## Cryptococcus neoformans Aspartate aminotransferase (CNAG_06026)

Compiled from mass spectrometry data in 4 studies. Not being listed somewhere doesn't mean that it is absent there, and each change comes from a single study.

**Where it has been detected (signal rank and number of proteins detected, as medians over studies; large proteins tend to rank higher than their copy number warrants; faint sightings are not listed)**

  cultured cells	#750 of 2700 (3 studies, 290 to 790)

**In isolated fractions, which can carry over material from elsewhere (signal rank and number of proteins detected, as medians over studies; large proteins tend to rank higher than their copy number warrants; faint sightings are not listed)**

  cultured cells, cytoplasm	#200 of 820 (1 study)

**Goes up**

  DMEM at 37°C and 5% CO2 vs YPD at 30°C, wild type, in Cryptococcus neoformans KN99 cells: 2.2× (n=4)